Title: Felis catus NIPSNAP2, NIPSNAP domain-containing protein [A0A337RWA0]

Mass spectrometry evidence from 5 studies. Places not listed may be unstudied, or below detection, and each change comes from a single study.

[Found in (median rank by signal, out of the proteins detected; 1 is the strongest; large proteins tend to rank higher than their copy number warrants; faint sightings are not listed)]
skeletal muscle	rank 260 of 2100 (1 study)
brain	rank 310 of 1300 (1 study)
renal medulla	rank 480 of 2400 (1 study)
renal cortex	rank 630 of 2600 (1 study)
heart	rank 290 of 530 (1 study)
oocytes	rank 1400 of 3200 (1 study)